Haloferax volcanii HVO_1134 (DUF7527 domain-containing protein)

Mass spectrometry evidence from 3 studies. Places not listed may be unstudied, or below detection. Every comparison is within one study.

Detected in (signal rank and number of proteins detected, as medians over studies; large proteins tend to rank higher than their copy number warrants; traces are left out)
- cultured cells: no. 230 of 2100 (2 studies, 190 to 260)

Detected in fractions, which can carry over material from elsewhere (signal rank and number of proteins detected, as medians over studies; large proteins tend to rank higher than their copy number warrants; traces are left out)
- cultured cells, soluble fraction: no. 380 of 2200 (1 study)
- cultured cells, membranes: no. 570 of 2200 (1 study)